**PQQ4 photo-affinity probe targets in Pseudomonas putida KT2440 cells versus native PQQ treatment**

The PQQ4 probe is PQQ with a diazirine photo-cross-linker and alkyne handle attached at the C7 carboxylate. PQQ is a bacterial redox cofactor that P. putida both makes and uses. Probe-treated living cells were UV-irradiated, lysed, clicked to biotin azide and enriched on streptavidin. Native PQQ-treated cells were processed identically as the control.

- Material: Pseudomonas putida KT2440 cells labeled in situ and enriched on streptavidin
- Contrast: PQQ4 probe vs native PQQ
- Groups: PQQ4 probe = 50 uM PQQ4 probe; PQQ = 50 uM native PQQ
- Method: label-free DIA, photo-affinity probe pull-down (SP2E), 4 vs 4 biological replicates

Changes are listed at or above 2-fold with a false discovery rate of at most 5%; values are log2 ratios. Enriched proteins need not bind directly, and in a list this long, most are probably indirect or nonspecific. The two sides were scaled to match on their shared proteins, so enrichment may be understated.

Of 3081 proteins tested, 130 were enriched.

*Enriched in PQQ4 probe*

| gene name | protein | log2 fold change | replicates agreeing |
| --- | --- | --- | --- |
| fliD | Flagellar hook-associated protein 2 | +4.7 | 4/4 |
| fliC | Flagellin | +4.2 | 4/4 |
| PP_0188 | Uroporphyrin-III C-methyltransferase | +3.3 | 4/4 |
| tig | Trigger factor | +3.0 | 4/4 |
| PP_3869 | Phage sheath protein | +2.9 | 4/4 |
| rbsB | Ribose ABC transporter, periplasmic ribose-binding subunit | +2.8 | 4/4 |
| htpG | Chaperone protein HtpG | +2.8 | 4/4 |
| PP_0806 | Surface adhesion protein | +2.8 | 4/4 |
| PP_3857 | Sialate O-acetylesterase domain-containing protein | +2.8 | 4/4 |
| surA | Chaperone SurA | +2.6 | 4/4 |
| PP_1543 | Phage protein | +2.6 | 4/4 |
| PP_4637 | 5-methyltetrahydropteroyltriglutamate-homocysteine S-methyltransferase family protein | +2.6 | 4/4 |
| PP_0913 | Imelysin-like domain-containing protein | +2.5 | 4/4 |
| PP_1555 | Phage integrase | +2.3 | 4/4 |
| PP_2304 | Peptidyl-prolyl cis-trans isomerase D | +2.3 | 4/4 |
| fklB-II | Peptidyl-prolyl cis-trans isomerase | +2.2 | 4/4 |
| PP_3106 | Gp5/Type VI secretion system Vgr protein OB-fold domain-containing protein | +2.1 | 4/4 |
| PP_1545 | Uncharacterized protein | +2.1 | 4/4 |
| PP_2853 | Transporter | +2.1 | 4/4 |
| PP_1789 | Hydrolase, haloacid dehalogenase-like family | +2.1 | 4/4 |
| PP_1552 | Phage replication protein | +2.0 | 4/4 |
| recN | DNA repair protein RecN | +1.9 | 4/4 |
| PP_3611 | Uncharacterized protein | +1.9 | 4/4 |
| etfA | Electron transfer flavoprotein subunit alpha | +1.9 | 4/4 |
| PP_1230 | DUF945 domain-containing protein | +1.9 | 4/4 |
| PP_4872 | UPF0313 protein PP_4872 | +1.9 | 4/4 |
| rplL | Large ribosomal subunit protein bL12 | +1.8 | 4/4 |
| scpC | Propionyl-CoA:succinate CoA transferase | +1.8 | 4/4 |
| PP_1567 | Capsid protein | +1.8 | 4/4 |
| PP_4171 | TonB-dependent receptor | +1.8 | 4/4 |
| PP_5491 | Zinc chelation protein SecC | +1.7 | 4/4 |
| tdcG-III | L-serine dehydratase | +1.7 | 4/4 |
| ybiT | ATP-binding component of a transport system | +1.7 | 4/4 |
| fpvA | Outer membrane ferripyoverdine receptor FpvA, TonB-dependent | +1.7 | 4/4 |
| PP_1663 | Dehydrogenase | +1.7 | 4/4 |
| serB | Phosphoserine phosphatase | +1.6 | 4/4 |
| PP_1538 | Phage-related protein | +1.6 | 4/4 |
| yegH | Transporter | +1.6 | 4/4 |
| ydcP | Peptidase | +1.5 | 4/4 |
| PP_3104 | Uncharacterized protein | +1.5 | 4/4 |
| bamD | Outer membrane protein assembly factor BamD | +1.5 | 4/4 |
| PP_3893 | DNA helicase | +1.5 | 4/4 |
| PP_1788 | Uncharacterized protein | +1.5 | 4/4 |
| tolC | Agglutination protein | +1.5 | 4/4 |
| PP_3330 | Outer membrane ferric siderophore receptor | +1.4 | 4/4 |
| glnK | Activator of NRII(GlnL/NtrB) phosphatase | +1.4 | 4/4 |
| pal | Peptidoglycan-associated lipoprotein | +1.4 | 4/4 |
| PP_3126 | Polysaccharide exported protein | +1.4 | 4/4 |
| ttgA | Probable efflux pump periplasmic linker TtgA | +1.4 | 4/4 |
| PP_3983 | Uncharacterized protein | +1.4 | 4/4 |
| recA | Protein RecA | +1.4 | 4/4 |
| PP_3455 | Multidrug efflux RND membrane fusion protein | +1.4 | 4/4 |
| rplI | Large ribosomal subunit protein bL9 | +1.4 | 4/4 |
| PP_2355 | Response regulator receiver protein | +1.3 | 4/4 |
| PP_1793 | Glycosyl transferase, group 2 family protein | +1.3 | 4/4 |
| lpxC | UDP-3-O-acyl-N-acetylglucosamine deacetylase | +1.3 | 4/4 |
| lptE | LPS-assembly lipoprotein LptE | +1.3 | 4/4 |
| cheZ | Protein phosphatase CheZ | +1.3 | 4/4 |
| PP_4923 | Outer membrane efflux protein | +1.3 | 4/4 |
| xpt | Xanthine phosphoribosyltransferase | +1.3 | 4/4 |
| PP_1792 | Glycosyl transferase, group 2 family protein | +1.3 | 4/4 |
| prmA | Ribosomal protein L11 methyltransferase | +1.3 | 4/4 |
| PP_2420 | Outer membrane ferric siderophore receptor | +1.3 | 4/4 |
| corC | Heat shock protein, Co2+ and Mg2+ efflux protein | +1.2 | 4/4 |
| PP_3691 | DNA helicase-related protein | +1.2 | 4/4 |
| PP_1786 | Glycosyl transferase | +1.2 | 4/4 |
| PP_0139 | Lipoprotein | +1.2 | 4/4 |
| trhO | tRNA uridine(34) hydroxylase | +1.1 | 4/4 |
| oprD | Basic-amino-acid specific porin OprD | +1.1 | 4/4 |
| uvrB | UvrABC system protein B | +1.1 | 4/4 |
| fliY | Periplasmic cystine-binding protein | +1.1 | 4/4 |
| speC | Ornithine decarboxylase | +1.1 | 4/4 |
| PP_4849 | DnaK protein | +1.1 | 4/4 |
| rep | ATP-dependent DNA helicase Rep | +1.1 | 4/4 |
| PP_5482 | Uncharacterized protein | +1.1 | 4/4 |
| hemN | Coproporphyrinogen-III oxidase | +1.1 | 4/4 |
| dauA | Catabolic D-arginine dehydrogenase, FAD-dependent | +1.0 | 4/4 |
| paaE | Ring 1,2-phenylacetyl-CoA epoxidase, reductase subunit | +1.0 | 4/4 |
| PP_0730 | ATP-grasp domain-containing protein | +1.0 | 4/4 |
| hemA | Glutamyl-tRNA reductase | +1.0 | 4/4 |
| bamA | Outer membrane protein assembly factor BamA | +1.0 | 4/4 |
| PP_5587 | DUF560 domain-containing protein | +1.0 | 4/4 |
| cobH | Precorrin-8X methylmutase | +1.0 | 4/4 |

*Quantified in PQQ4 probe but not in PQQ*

| gene | protein name | replicates detected |
| --- | --- | --- |
| PP_3575 | Outer membrane ferric siderophore receptor | 4/4 |
| flgE | Flagellar hook protein FlgE | 4/4 |
| PP_3878 | Phage minor capsid protein C | 4/4 |
| PP_1794 | DUF4214 domain-containing protein | 4/4 |
| PP_1569 | Phage gp6-like head-tail connector protein | 4/4 |
| pilJ | Protein PilJ | 4/4 |
| PP_3879 | Phage portal protein, HK97 family | 4/4 |
| ibpA | Small heat shock protein IbpA | 4/4 |
| flgK | Flagellar hook-associated protein 1 | 4/4 |
| flgL | Flagellar hook-associated protein FlgL | 4/4 |
| PP_1581 | BNR domain protein | 4/4 |
| rnhB | Ribonuclease HII | 4/4 |
| PP_1551 | Phage replication protein O | 4/4 |
| PP_1907 | Hydrolase, haloacid dehalogenase-like family | 4/4 |
| PP_4630 | Transcriptional regulator, MerR family | 4/4 |
| PP_2924 | DNA modification/repair radical SAM protein | 4/4 |
| PP_0094 | 5'-nucleotidase | 4/4 |
| PP_3094 | Type VI secretion system lipoprotein TssJ | 4/4 |
| PP_2018 | BNR domain protein | 4/4 |
| flgF | Flagellar basal-body rod protein FlgF | 4/4 |
| PP_5611 | Transcriptional regulator | 4/4 |
| PP_3894 | Phage replication protein O | 4/4 |
| pvdM | Dipeptidase | 4/4 |
| PP_3582 | RND efflux transporter, outer membrane protein | 4/4 |
| PP_1535 | Methyltransferase | 4/4 |
| PP_3709 | Uncharacterized protein | 4/4 |
| fecA | Outer membrane ferric citrate porin | 4/4 |
| PP_3699 | Uncharacterized protein | 4/4 |
| flgJ | Peptidoglycan hydrolase FlgJ | 4/4 |
| dusB | tRNA-dihydrouridine synthase B | 4/4 |
| PP_3907 | Uncharacterized protein | 4/4 |
| PP_3858 | Tail fiber protein | 4/4 |
| kefB-III | Glutathione-regulated potassium/H+ antiporter | 4/4 |
| PP_3920 | Phage integrase | 4/4 |
| PP_2839 | Helicase ATP-binding domain-containing protein | 4/4 |
| PP_2989 | Oxidoreductase, short chain dehydrogenase/reductase family | 4/4 |
| PP_0021 | Uncharacterized protein | 4/4 |
| PP_0160 | Ferrioxamine receptor | 4/4 |
| tatC-II | Sec-independent protein translocase protein TatC | 4/4 |
| PP_0408 | Hydrolase or acyltransferase | 4/4 |
| PP_1498 | Lipoprotein | 4/4 |
| PP_3348 | GGDEF domain protein | 4/4 |
| PP_3362 | Transcriptional regulator, AsnC family | 4/4 |
| PP_3874 | Head-tail adaptor protein | 4/4 |
| PP_3179 | Transcriptional regulator, LysR family | 4/4 |
| PP_3703 | AbiJ-NTD3 domain-containing protein | 4/4 |
| PP_2261 | Sugar ABC transporter, ATP-binding protein | 4/4 |

The flagellar proteins FliD and flagellin head the list. Below them are the chaperones trigger factor, HtpG, SurA, FklB and PpiD, and a cluster of prophage proteins (sheath, capsid, portal, integrase, replication proteins).